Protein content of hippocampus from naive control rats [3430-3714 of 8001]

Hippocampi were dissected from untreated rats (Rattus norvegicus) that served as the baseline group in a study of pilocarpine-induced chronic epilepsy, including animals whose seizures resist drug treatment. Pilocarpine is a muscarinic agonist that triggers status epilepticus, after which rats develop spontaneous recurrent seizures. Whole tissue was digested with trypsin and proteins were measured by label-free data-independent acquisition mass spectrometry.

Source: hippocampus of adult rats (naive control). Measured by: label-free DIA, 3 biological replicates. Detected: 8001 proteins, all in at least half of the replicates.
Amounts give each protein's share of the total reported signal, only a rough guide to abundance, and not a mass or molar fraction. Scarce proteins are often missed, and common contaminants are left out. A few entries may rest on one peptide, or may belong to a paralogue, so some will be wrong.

Polr3a (DNA-directed RNA polymerase subunit) [E9PTB6]: 35 ppm; Hspg2 (Basement membrane-specific heparan sulfate proteoglycan core protein) [A0A8I6ASH2]: 35 ppm; Acp6 (Lysophosphatidic acid phosphatase type 6) [F6Q1U6]: 35 ppm; Ppp1r3d (Protein phosphatase 1 regulatory subunit) [A6KME6]: 35 ppm; Rhot2 (Mitochondrial Rho GTPase 2) [Q7TSA0]: 34 ppm; Lysmd1 (LysM and putative peptidoglycan-binding domain-containing protein 1) [Q5HZA4]: 34 ppm; Triqk (Triple QxxK/R motif-containing protein) [Q5EB66]: 34 ppm; Traf3 (TNF receptor-associated factor) [A0A0G2K7X2]: 34 ppm; RGD1563257_predicted (Ubiquitin-conjugating enzyme E2 H) [A6IEF5]: 34 ppm; Ncstn (Nicastrin) [Q8CGU6]: 34 ppm; Ccdc22 (Coiled-coil domain-containing protein 22) [P86182]: 34 ppm; Sf3a1 (Splicing factor 3A subunit 1) [A6IKF2]: 34 ppm; Stx16 (Syntaxin 16) [A0A0G2K528]: 34 ppm; Tcea1 (Transcription elongation factor A protein 1) [Q4KLL0]: 34 ppm; Limch1 (LIM and calponin homology domains 1) [F1M392]: 34 ppm; Sugp2 (SURP and G patch domain containing 2) [A0A8I6A138]: 34 ppm; Penk (Proenkephalin-A) [P04094]: 34 ppm; Ralgapa1 (Ral GTPase-activating protein subunit alpha-1) [O55007]: 34 ppm.
Ddx42 (ATP-dependent RNA helicase DDX42) [A0A8I5ZLP6]: 34 ppm; Kcnj3 (G protein-activated inward rectifier potassium channel 1) [P63251]: 34 ppm; Bpgm (Phosphoglycerate mutase) [F7F6N0]: 34 ppm; Sphk2 (sphingosine kinase) [A6JB73]: 34 ppm; Snapc1 (Small nuclear RNA activating complex, polypeptide 1) [B1WC17]: 34 ppm; Lpcat4 (1-acylglycerol-3-phosphate O-acyltransferase 7 (Lysophosphatidic acid acyltransferase, eta) (Predicted)) [A6HP43]: 34 ppm; Lpcat1 (Lysophosphatidylcholine acyltransferase 1) [Q1HAQ0]: 34 ppm; Retsat (All-trans-retinol 13,14-reductase) [Q8VHE9]: 34 ppm; Sh2d5 (SH2 domain containing 5) [A0A096MJD8]: 34 ppm; Epg5 (Ectopic P-granules 5 autophagy tethering factor) [A0A0G2JZ84]: 34 ppm; Acss2 (Propionate--CoA ligase) [A0A8I6GJ11]: 34 ppm; Stat1 (Signal transducer and activator of transcription) [A6INW8]: 34 ppm; Snx15 (Sorting nexin-15) [Q4V896]: 34 ppm; Syvn1 (E3 ubiquitin-protein ligase synoviolin) [A0A8I5ZN62]: 34 ppm; Mrpl45 (Large ribosomal subunit protein mL45) [A6HIJ8]: 34 ppm; Mgrn1 (E3 ubiquitin-protein ligase MGRN1) [Q5XIQ4]: 34 ppm; Mertk (Tyrosine-protein kinase Mer) [P57097]: 34 ppm; Arpp21 (cAMP regulated phosphoprotein 21) [A0A0G2JVX9]: 34 ppm.
Lzts1 (Leucine zipper putative tumor suppressor 1) [Q8CFC9]: 34 ppm; Tymp [A0A8I5ZWG1]: 34 ppm; Cast (Calpastatin) [P27321]: 34 ppm; Cbx5 (Chromobox homolog 5 (Drosophila HP1a) (Predicted), isoform CRA_a) [A6KCZ8]: 34 ppm; Lrrfip1 (Similar to FLI-LRR associated protein-1, isoform CRA_a) [A6JQN7]: 34 ppm; Adgrg1 (Adhesion G-protein coupled receptor G1) [Q8K3V3]: 34 ppm; Mtmr10 (Myotubularin-related protein 10) [A6JBK9]: 34 ppm; Trim23 (E3 ubiquitin-protein ligase TRIM23) [P36407]: 34 ppm; Setd3 (Actin-histidine N-methyltransferase) [G3V6U9]: 34 ppm; Chmp7 (Charged multivesicular body protein 7) [A6HTH8]: 34 ppm; Ascc2 (Activating signal cointegrator 1 complex subunit 2) [A0A8I6ANY1]: 34 ppm; Hnrnpul1 (Heterogeneous nuclear ribonucleoprotein U-like 1 (Predicted)) [A6J988]: 34 ppm; Tenm1 (Teneurin-1) [A0A8I5Y571]: 34 ppm; Tbc1d10a (TBC1 domain family, member 10a) [F7EVS3]: 34 ppm; Pcyox1l (Pcyox1l protein) [B5DEI0]: 34 ppm; Gde1 (Glycerophosphodiester phosphodiesterase 1) [Q9JL55]: 34 ppm; ENSRNOG00000068816 (Large ribosomal subunit protein mL50) [A0A8I6AF38]: 34 ppm; Hyi (Putative hydroxypyruvate isomerase) [F1LZJ4]: 34 ppm.
Ppp1r13b (Protein phosphatase 1, regulatory subunit 13B) [A0A0G2KB61]: 34 ppm; Fmr1 (Fragile X messenger ribonucleoprotein 1) [Q80WE1]: 34 ppm; Lamtor2 (Late endosomal/lysosomal adaptor, MAPK and MTOR activator 2) [A0A1B0GWT7]: 34 ppm; Msrb2 (Methionine-R-sulfoxide reductase B2, mitochondrial) [Q4FZX5]: 34 ppm; Mycbp (Myc binding protein) [A0A8I5ZT87]: 34 ppm; Chkb (Choline/ethanolamine kinase) [O54783]: 34 ppm; Fbxl20 (F-box/LRR-repeat protein 20) [A6HIQ3]: 34 ppm; Slc25a42 (Mitochondrial coenzyme A transporter SLC25A42) [P0C546]: 34 ppm; Fam234b (Protein FAM234B) [D3ZWJ9]: 34 ppm; Gucy1a1 (Guanylate cyclase soluble subunit alpha-1) [P19686]: 34 ppm; Tmem63b (Transmembrane protein 63B) [A0A8I5ZKC7]: 34 ppm; Sdhaf4 (Succinate dehydrogenase assembly factor 4, mitochondrial) [A6JJB2]: 34 ppm; Gsdme (Gasdermin E) [A0A8I5ZRE3]: 34 ppm; Scoc (Short coiled-coil protein) [Q5RJZ6]: 34 ppm; Grm7 (Metabotropic glutamate receptor 7) [P35400]: 34 ppm; Tenm3 (Teneurin-3) [A0A8I6ABL2]: 34 ppm; Pabpn1 (Polyadenylate-binding protein 2) [A0A8I6A5F1]: 34 ppm; Sf3a2 (Splicing factor 3A subunit 2) [Q6AXT8]: 34 ppm.
Ptpn5 (Tyrosine-protein phosphatase non-receptor type 5) [P35234]: 34 ppm; Ccz1 (CCZ1 homolog, vacuolar protein trafficking and biogenesis associated) [A0A140UHX9]: 34 ppm; Rdh11 (NADP-retinol dehydrogenase) [A0A8I6G5Z7]: 33 ppm; Cad (Multifunctional protein CAD) [A0A8I5Y665]: 33 ppm; Nsmf (NMDA receptor synaptonuclear signaling and neuronal migration factor) [Q9EPI6]: 33 ppm; Gspt2 (G1 to S phase transition 2) [A0A096MJE3]: 33 ppm; Ttc19 (Tetratricopeptide repeat protein 19, mitochondrial) [D4A6D7]: 33 ppm; Spg7 (Mitochondrial inner membrane m-AAA protease component paraplegin) [Q7TT47]: 33 ppm; Slc35b4 (Solute carrier family 35 member B4) [A0A8I5Y6Z8]: 33 ppm; Dennd4b (DENN domain containing 4B) [A0A8I6AH06]: 33 ppm; Parva (Alpha-parvin) [Q9HB97]: 33 ppm; Epha5 (Ephrin type-A receptor 5) [P54757]: 33 ppm; Hip1 (Huntingtin-interacting protein 1) [A0A8I5Y6T0]: 33 ppm; Usp10 (Ubiquitin carboxyl-terminal hydrolase 10) [Q3KR59]: 33 ppm; Ttc9c (Tetratricopeptide repeat protein 9C) [Q6P5P3]: 33 ppm; Esyt2 (Extended synaptotagmin-2) [A0A8I6A660]: 33 ppm; Pik3r4 (Phosphoinositide 3-kinase regulatory subunit 4) [P0C0R5]: 33 ppm; Ttc3 (E3 ubiquitin-protein ligase TTC3) [D3ZSP7]: 33 ppm.
Snap47 (Synaptosomal-associated protein 47) [Q6P6S0]: 33 ppm; Slc25a44 (Solute carrier family 25 member 44) [A0A0U1RRT2]: 33 ppm; Ap1s2 (AP complex subunit sigma) [A0A8I5ZVG9]: 33 ppm; Kcna4 (Potassium voltage-gated channel subfamily A member 4) [P15385]: 33 ppm; Tmem94 (Transmembrane protein 94) [A0A8I6AA40]: 33 ppm; Cxadr (Coxsackievirus and adenovirus receptor homolog) [Q9R066]: 33 ppm; Ccdc91 (Coiled-coil domain-containing protein 91) [Q6AY97]: 33 ppm; Aspscr1 (ASPSCR1 tether for SLC2A4, UBX domain containing) [A0A8I5ZMJ8]: 33 ppm; Hebp2 (Heme-binding protein 2) [A6JPA3]: 33 ppm; Porcn (Protein-serine O-palmitoleoyltransferase porcupine) [A0A8I5Y6B0]: 33 ppm; Taok1 (Serine/threonine-protein kinase TAO1) [O88664]: 33 ppm; Abhd10 (Palmitoyl-protein thioesterase ABHD10, mitochondrial) [Q5I0K5]: 33 ppm; Tkfc (Triokinase/FMN cyclase) [Q4KLZ6]: 33 ppm; Cpne8 (Copine-8) [B5DEX3]: 33 ppm; Tacc1 (Transforming, acidic coiled-coil containing protein 1) [A0A0G2K9K2]: 33 ppm; Arhgap26 (Rho GTPase-activating protein 26) [A0A8I6AAB3]: 33 ppm; Dgka (Diacylglycerol kinase alpha) [P51556]: 33 ppm; Mettl13 (eEF1A lysine and N-terminal methyltransferase) [A0A8I5ZV13]: 33 ppm.
Cul4a (Cullin-4A) [B2RYJ3]: 33 ppm; Slc25a24 (Mitochondrial adenyl nucleotide antiporter SLC25A24) [B1WC67]: 33 ppm; Ube2d1 (Ubiquitin-conjugating enzyme E2 D1) [D3ZDK2]: 33 ppm; Rasgrp1 (RAS guanyl-releasing protein 1) [Q9R1K8]: 33 ppm; Zfyve1 (Zinc finger FYVE domain-containing protein 1) [A6JDQ1]: 33 ppm; Abcf1 (ATP-binding cassette sub-family F member 1) [Q6MG08]: 33 ppm; Akt1s1 (AKT1 substrate 1) [A0A8I5ZRQ9]: 33 ppm; Palmd (Palmdelphin) [Q4KM62]: 33 ppm; Coq3 (Ubiquinone biosynthesis O-methyltransferase, mitochondrial) [Q63159]: 33 ppm; Gnpda2 (Glucosamine-6-phosphate deaminase 2) [B5DEZ6]: 33 ppm; Sorbs3 (Vinexin) [A6HTJ5]: 33 ppm; Wipi1 (WD repeat domain phosphoinositide-interacting protein 1) [A0A8I5ZTL1]: 33 ppm; Clcn3 (H(+)/Cl(-) exchange transporter 3) [P51792]: 33 ppm; Man2c1 (Alpha-mannosidase 2C1) [P21139]: 33 ppm; Stk4 (Serine/threonine kinase 4) [A0A8I5ZJB8]: 33 ppm; Lars2 (leucine--tRNA ligase) [A0A8I5ZU78]: 33 ppm; Ggact (Gamma-glutamylaminecyclotransferase) [Q4KM86]: 33 ppm; Ufl1 (E3 UFM1-protein ligase 1) [B2GV24]: 33 ppm.
Sez6 (Seizure related 6 homolog) [F1MA42]: 33 ppm; Kti12 (Protein KTI12 homolog) [Q5I0L7]: 33 ppm; Dglucy (D-glutamate cyclase) [A0A8I5ZU77]: 33 ppm; Bltp3b (Bridge-like lipid transfer protein family member 3B) [A0A8I5Y0N1]: 33 ppm; Ap1g2 (RCG23570, isoform CRA_b) [A6KGY9]: 33 ppm; Sat2 (Spermidine/spermine N1-acetyltransferase family member 2) [A0A0G2K1J8]: 33 ppm; Osbpl6 (Oxysterol-binding protein) [D4A0F3]: 33 ppm; Spire1 (Spire-type actin nucleation factor 1) [A0A0G2JZR0]: 33 ppm; Abhd17b (Alpha/beta hydrolase domain-containing protein 17B) [Q6AY17]: 33 ppm; Islr2 (Immunoglobulin superfamily containing leucine-rich repeat protein 2) [A6J4Z5]: 33 ppm; Dnajb5 (DnaJ heat shock protein family (Hsp40) member B5) [A0A0G2K9H9]: 33 ppm; U2surp (U2 snRNP-associated SURP domain containing) [D4A4B4]: 33 ppm; Npdc1 (Ectonucleoside triphosphate diphosphohydrolase 2) [A0A8I6A5S8]: 33 ppm; Tmem167a [A6I4N7]: 33 ppm; Prr7 (Proline-rich protein 7) [P0C6T3]: 33 ppm; Arnt (Aryl hydrocarbon receptor nuclear translocator) [P41739]: 33 ppm; Ranbp2 (E3 SUMO-protein ligase RanBP2) [A0A8I5YC36]: 33 ppm; Ncln (BOS complex subunit NCLN) [Q5XIA1]: 33 ppm.
Lhfpl4 (LHFPL tetraspan subfamily member 4 protein) [Q7TSY2]: 33 ppm; Nt5c3b (7-methylguanosine phosphate-specific 5'-nucleotidase) [Q6AYP7]: 33 ppm; Pdzd8 (PDZ domain-containing protein 8) [A6JI84]: 33 ppm; Mlst8 (Target of rapamycin complex subunit LST8) [Q9Z2K5]: 33 ppm; Ostf1 (Osteoclast-stimulating factor 1) [Q6P686]: 33 ppm; Kifbp (KIF-binding protein) [Q4G074]: 33 ppm; Gfus (GDP-L-fucose synthase) [A6HS39]: 33 ppm; Urm1 (Ubiquitin-related modifier 1) [B6ID11]: 32 ppm; Vps28 (Vacuolar protein sorting-associated protein 28 homolog) [B5DEN9]: 32 ppm; Eif5b (Eukaryotic translation initiation factor 5B) [B2GUV7]: 32 ppm; Upp1 (Uridine phosphorylase) [Q499V1]: 32 ppm; Abhd3 (Phospholipase ABHD3) [A6KNE8]: 32 ppm; Cers1 (Growth differentiation factor 1) [Q1HL14]: 32 ppm; Ephb6 (Ephrin type-B receptor 6) [P0C0K7]: 32 ppm; Prkag1 (5'-AMP-activated protein kinase subunit gamma-1) [P80385]: 32 ppm; Rbfox3 (RNA binding protein fox-1 homolog 3) [A0A8I6AGR7]: 32 ppm; Mrps34 (Mitochondrial ribosomal protein S34 (Predicted), isoform CRA_a) [A6HCY4]: 32 ppm; Atg4b (Cysteine protease ATG4B) [A0A0G2QC33]: 32 ppm.
Sema4d (Semaphorin-4D) [A0A8I6G5Q1]: 32 ppm; Q6P9U7 (L-lactate dehydrogenase): 32 ppm; Ttc9b (Uncharacterized protein RGD1306256_predicted) [A6J9E5]: 32 ppm; Cdh11 (Cadherin 11) [F1MAH6]: 32 ppm; Ramac (Similar to RIKEN cDNA 2610204K14) [A6JCH6]: 32 ppm; Ubr1 (E3 ubiquitin-protein ligase) [D5MTG9]: 32 ppm; Fkbp5 [Q5U2T9]: 32 ppm; Srsf6 (Serine/arginine-rich splicing factor 6) [G3V6S8]: 32 ppm; Cmc2 (COX assembly mitochondrial protein) [A0A8I5ZLA6]: 32 ppm; Gpr162 (G protein-coupled receptor 162 (Predicted)) [A6ILM5]: 32 ppm; Scn8a (Sodium channel protein type 8 subunit alpha) [O88420]: 32 ppm; Sdf2 (Stromal cell derived factor 2 (Predicted), isoform CRA_b) [A6HH24]: 32 ppm; Stmn3 [A0A8I6ANU3]: 32 ppm; Mrpl38 (Large ribosomal subunit protein mL38) [Q5PQN9]: 32 ppm; Cpped1 (Serine/threonine-protein phosphatase CPPED1) [Q66H71]: 32 ppm; Edc3 (Enhancer of mRNA-decapping protein 3) [F1M7Z1]: 32 ppm; Tmem143 (Transmembrane protein 143) [A0A8I6AKM8]: 32 ppm; Cnpy3 (Protein canopy homolog 3) [A6JIM4]: 32 ppm.
Rwdd3 (RWD domain-containing protein 3) [P0C7N0]: 32 ppm; Ilk (Scaffold protein ILK) [Q99J82]: 32 ppm; Polr2b (DNA-directed RNA polymerase subunit beta) [A6JCV0]: 32 ppm; Commd3 (COMM domain-containing protein 3) [Q6P9U3]: 32 ppm; Coq10a (Coenzyme Q-binding protein COQ10 homolog B, mitochondrial) [A0A0G2JYY6]: 32 ppm; Ybx1 (Y-box-binding protein 1) [P62961]: 32 ppm; Snx2 (Sorting nexin-2) [B2RYP4]: 32 ppm; Cc2d1b (Coiled-coil and C2 domain-containing protein 1B) [Q5FVK6]: 32 ppm; Wdr26 (WD repeat-containing protein 26) [F1LTR1]: 32 ppm; Nell2 (Protein kinase C-binding protein NELL2) [Q62918]: 32 ppm; Kank2 (KN motif and ankyrin repeat domain-containing protein 2) [D3ZD05]: 32 ppm; Nagk (N-acetyl-D-glucosamine kinase) [P81799]: 32 ppm; Sh2b1 (SH2B adapter protein 1) [Q62985]: 32 ppm; Rad23a (UV excision repair protein RAD23) [A6IY71]: 32 ppm; Nif3l1 (NIF3-like protein 1) [Q4V7D6]: 32 ppm; Mindy2 (Ubiquitin carboxyl-terminal hydrolase) [A0A8I5ZV90]: 32 ppm; Svop (Synaptic vesicle 2-related protein) [Q9Z2I7]: 32 ppm; Inf2 (Inverted formin-2) [E9PT22]: 32 ppm.
Abcd3 (ATP-binding cassette sub-family D member 3) [P16970]: 32 ppm; S100a4 (Protein S100-A4) [P05942]: 32 ppm; Magi3 (Membrane-associated guanylate kinase, WW and PDZ domain-containing protein 3) [Q9JK71]: 32 ppm; Dpm3 (Dolichol-phosphate mannosyltransferase subunit 3) [A6J6D9]: 32 ppm; Scpep1 (Retinoid-inducible serine carboxypeptidase) [Q920A6]: 32 ppm; Cept1 (Choline/ethanolaminephosphotransferase 1) [Q6AXM5]: 32 ppm; Nrp2 (Neuropilin-2) [O35276]: 32 ppm; Ano10 (Anoctamin) [A0A8I5ZUI2]: 32 ppm; Ranbp9 (RAN binding protein 9) [A0A8I5Y176]: 32 ppm; Lima1 (LIM domain and actin-binding protein 1) [F1LR10]: 32 ppm; Wdr33 (pre-mRNA 3' end processing protein WDR33) [A6J2P4]: 32 ppm; Plcxd3 (Similar to RIKEN cDNA B130016O10 gene (Predicted)) [A6KGC8]: 32 ppm; Lclat1 (Similar to lysocardiolipin acyltransferase isoform 1 (Predicted)) [A6HA05]: 32 ppm; Ns5atp4 (RCG62794, isoform CRA_a) [A0A8I6GL14]: 32 ppm; Acy3 (N-acyl-aromatic-L-amino acid amidohydrolase (carboxylate-forming)) [Q5M876]: 32 ppm; Ndufaf7 (Protein arginine methyltransferase NDUFAF7, mitochondrial) [Q5XI79]: 32 ppm; Echdc2 (Enoyl Coenzyme A hydratase domain containing 2 (Predicted), isoform CRA_a) [A6JYU2]: 32 ppm; Pcdhgc3 (Protocadherin gamma-C3) [I6LBX8]: 32 ppm.
Pgbd5 (PiggyBac transposable element derived 5) [D3ZSZ4]: 32 ppm; Sart3 (Spliceosome associated factor 3, U4/U6 recycling protein) [A6J227]: 32 ppm; Camsap1 (Calmodulin-regulated spectrin-associated protein 1) [D3Z8E6]: 32 ppm; Tp53bp1 (TP53-binding protein 1) [A0A8I6AB98]: 31 ppm; Commd8 (COMM domain containing 8) [B0K015]: 31 ppm; Cbln1 (Cerebellin-1) [P63182]: 31 ppm; Iba57 (Iron-sulfur cluster assembly factor IBA57, mitochondrial) [A6HEX8]: 31 ppm; Gmppa (Mannose-1-phosphate guanylyltransferase regulatory subunit alpha) [Q5XIC1]: 31 ppm; Rwdd1 (RWD domain-containing protein 1) [Q99ND9]: 31 ppm; Myadm (Myeloid-associated differentiation marker) [Q6VBQ5]: 31 ppm; Sf1 (Splicing factor 1) [A0A8I5ZQ56]: 31 ppm; Ica1 (Islet cell autoantigen 1) [Q63054]: 31 ppm; Lsm14a (LSM14A mRNA processing body assembly factor) [A0A096MJY7]: 31 ppm; Npc2 (NPC intracellular cholesterol transporter 2) [A0A8I6AWS0]: 31 ppm; Glb1l (Galactosidase, beta 1-like) [B1WBS6]: 31 ppm; Mpv17 (Mitochondrial inner membrane protein Mpv17) [Q5BK62]: 31 ppm; Atxn2 (Ataxin 2) [A0A8I6ATU9]: 31 ppm; Nudt16l1 (Tudor-interacting repair regulator protein) [A0A8I6A320]: 31 ppm.
Xrn1 (5'-3' exoribonuclease 1) [A6I270]: 31 ppm; Tusc3 (Tumor suppressor candidate 3) [A0A8I6AVS1]: 31 ppm; Dcun1d1 (DCN1-like protein) [A0A8I5Y621]: 31 ppm; Vmp1 (Vacuole membrane protein 1) [Q91ZQ0]: 31 ppm; Gpc5 (Glypican 5) [A0A8I5ZXF3]: 31 ppm; Pde4b (3',5'-cyclic-AMP phosphodiesterase 4B) [P14646]: 31 ppm; Actl6b (Actin-like protein 6B) [P86173]: 31 ppm; Serpine2 (Glia-derived nexin) [P07092]: 31 ppm; Kcnab1 (Voltage-gated potassium channel subunit beta-1) [P63144]: 31 ppm; Prtfdc1 (Hypoxanthine phosphoribosyltransferase) [A6JMC0]: 31 ppm; Vamp4 (Vesicle-associated membrane protein 4) [A0A096MJ99]: 31 ppm; Glyr1 (Cytokine-like nuclear factor N-PAC) [Q5RKH0]: 31 ppm; Letmd1 (RCG50860, isoform CRA_b) [A6KCJ7]: 31 ppm; Lbh (Protein LBH) [A6HA07]: 31 ppm; Ric8a (Chaperone Ric-8A) [Q80ZG1]: 31 ppm; Ndfip2 [A6HUB6]: 31 ppm; Txndc9 (Thioredoxin domain-containing protein 9) [Q8K581]: 31 ppm; Vkorc1l1 (Vitamin K epoxide reductase complex subunit 1-like protein 1) [Q6TEK3]: 31 ppm.
Cds1 (Phosphatidate cytidylyltransferase 1) [O35052]: 31 ppm; Kctd8 (Potassium channel tetramerisation domain containing 8 (Predicted)) [A0A8I5ZVW6]: 31 ppm; Vps13d (Vacuolar protein sorting 13 homolog D) [A0A8I6GHP9]: 31 ppm; Sec16a (Protein transport protein sec16) [A0A8I5ZTA3]: 31 ppm; Ccs (Copper chaperone for superoxide dismutase) [Q9JK72]: 31 ppm; Gys1 (Glycogen [starch] synthase, muscle) [A2RRU1]: 31 ppm; Srsf11 (Serine and arginine rich splicing factor 11) [A0A0G2QC38]: 31 ppm; Slc7a10 (Asc-type amino acid transporter 1) [P63116]: 31 ppm; Slc16a7 (Monocarboxylate transporter 2) [Q63344]: 31 ppm; Tango2 (Transport and golgi organization 2 homolog) [A0A0G2JXP4]: 31 ppm; Inpp5j (Phosphatidylinositol 4,5-bisphosphate 5-phosphatase A) [Q9JMC1]: 31 ppm; Pja2 (E3 ubiquitin-protein ligase Praja-2) [Q63364]: 31 ppm; Rgs12 (Regulator of G-protein signaling 12) [O08774]: 31 ppm; Rufy2 (RUN and FYVE domain containing 2) [A0A8I5ZTG8]: 31 ppm; Gcsh (Glycine cleavage system H protein, mitochondrial) [Q5I0P2]: 31 ppm; Pecr (Peroxisomal trans-2-enoyl-CoA reductase) [Q9WVK3]: 31 ppm; Dnajc7 (DnaJ homolog subfamily C member 7) [A0A0G2K435]: 31 ppm; Tpr (Nucleoprotein TPR) [F1MA98]: 31 ppm.
Eps8 (Epidermal growth factor receptor kinase substrate 8) [F1M3L7]: 31 ppm; Ago1 (Protein argonaute-1) [A0A8I5Y871]: 31 ppm; Wnk1 (Serine/threonine-protein kinase WNK1) [Q9JIH7]: 31 ppm; Nid1 (Nidogen 1) [F1LM84]: 31 ppm; Edc4 (Enhancer of mRNA-decapping protein 4) [Q3ZAV8]: 31 ppm; Ccdc32 (Coiled-coil domain-containing protein 32) [Q561K4]: 31 ppm; Adcy1 (adenylate cyclase) [A6KJ71]: 31 ppm; Cpeb3 (Cytoplasmic polyadenylation element binding protein 3) [A0A8I6GA10]: 31 ppm; Mmab (Metabolism of cobalamin associated B) [M0R959]: 31 ppm; Shtn1 (Shootin-1) [A0MZ67]: 31 ppm; Chrm4 (Muscarinic acetylcholine receptor M4) [P08485]: 31 ppm; Tmem70 (Similar to RIKEN cDNA 2210416J16 (Predicted), isoform CRA_b) [A6JF97]: 31 ppm; Map3k5 (mitogen-activated protein kinase kinase kinase) [A0A8I6A280]: 31 ppm; Tiam1 (TIAM Rac1 associated GEF 1) [A0A8I6AC12]: 31 ppm; Ube2q1 (E2 ubiquitin-conjugating enzyme) [B2GV55]: 31 ppm.